## Staphylococcus aureus fmtC, Phosphatidylglycerol lysyltransferase

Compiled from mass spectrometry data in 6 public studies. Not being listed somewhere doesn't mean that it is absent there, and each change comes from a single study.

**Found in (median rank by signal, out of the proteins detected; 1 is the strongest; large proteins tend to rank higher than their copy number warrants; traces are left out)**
- cultured cells — #780 of 1500 (4 studies, 350 to 970)

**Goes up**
- Staphylococcus aureus JE2 (MRSA) cultures grown on agar | growth on bovine serum vs growth on BHI | 3.1-fold (n=5)
- Staphylococcus aureus JE2 (MRSA) cultures grown on agar | growth in milk vs growth on BHI | 2.8-fold (n=5)

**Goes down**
- S. aureus Newman cultured in TSB | crizotinib (0.5x MIC, 1 h) vs untreated | 1.8-fold (n=3)